## PRTN3, Proteinase 3 in Sus scrofa

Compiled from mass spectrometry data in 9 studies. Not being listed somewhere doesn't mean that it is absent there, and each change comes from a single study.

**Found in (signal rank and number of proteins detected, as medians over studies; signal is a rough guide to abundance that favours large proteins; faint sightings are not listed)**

ileal contents  no. 20 of 270 (1 study)
airway leukocytes  no. 160 of 2400 (1 study)
lung  no. 280 of 2800 (2 studies, 220 to 340)
lung upper lobe  no. 780 of 2900 (1 study)
lung lower lobe  no. 1000 of 3200 (1 study)
lung  no. 1200 of 4200 (2 studies, 820 to 1600)
heart  no. 1200 of 2400 (1 study)
liver  no. 3500 of 5600 (1 study)

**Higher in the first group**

blood plasma of female Yorkshire pigs depleted of abundant proteins, 36 h into the experiment; abdominal sepsis with early APRV vs sham laparotomy: 3.6× (n=4)
lung biopsies of anaesthetised Yorkshire pigs; endpoint after lavage and harmful ventilation vs before injury: 7.7× (n=2)